microtubule-associated protein 1A (Map1a), Cavia porcellus [XP_005006300.1]

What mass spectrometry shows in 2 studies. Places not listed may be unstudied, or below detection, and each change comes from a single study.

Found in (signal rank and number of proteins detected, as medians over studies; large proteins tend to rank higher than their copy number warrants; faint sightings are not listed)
retina: rank 27 of 6600 (1 study)
sclera: rank 110 of 6100 (1 study)
choroid: rank 210 of 6700 (1 study)

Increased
aortic constriction plus isoproterenol heart failure vs sham control [left ventricle free wall of guinea pig hearts]: 1.7x (n=4)

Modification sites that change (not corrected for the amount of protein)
S1125 phosphorylation (XP_005006300.1): aortic constriction plus isoproterenol heart failure vs sham control [left ventricle free wall of guinea pig hearts]: 1.4x lower (n=4)
S1437 phosphorylation (XP_005006300.1): aortic constriction plus isoproterenol heart failure vs sham control [left ventricle free wall of guinea pig hearts]: 2x higher (n=4)
S1444 phosphorylation (XP_005006300.1): aortic constriction plus isoproterenol heart failure vs sham control [left ventricle free wall of guinea pig hearts]: 1.3x higher (n=4)
S1574 phosphorylation (XP_005006300.1): aortic constriction plus isoproterenol heart failure vs sham control [left ventricle free wall of guinea pig hearts]: 1.5x lower (n=4)
S2004 phosphorylation (XP_005006300.1): aortic constriction plus isoproterenol heart failure vs sham control [left ventricle free wall of guinea pig hearts]: 2.3x higher (n=4)
S2995 phosphorylation (XP_005006300.1): aortic constriction plus isoproterenol heart failure vs sham control [left ventricle free wall of guinea pig hearts]: 1.3x lower (n=4)
S356 phosphorylation (XP_005006300.1): aortic constriction plus isoproterenol heart failure vs sham control [left ventricle free wall of guinea pig hearts]: 1.4x lower (n=4)
S765 phosphorylation (XP_005006300.1): aortic constriction plus isoproterenol heart failure vs sham control [left ventricle free wall of guinea pig hearts]: 1.4x lower (n=4)
T1860 phosphorylation (XP_005006300.1): aortic constriction plus isoproterenol heart failure vs sham control [left ventricle free wall of guinea pig hearts]: 1.4x higher (n=4)
T2390 phosphorylation (XP_005006300.1): aortic constriction plus isoproterenol heart failure vs sham control [left ventricle free wall of guinea pig hearts]: 1.5x lower (n=4)
T909 phosphorylation (XP_005006300.1): aortic constriction plus isoproterenol heart failure vs sham control [left ventricle free wall of guinea pig hearts]: 1.3x higher (n=4)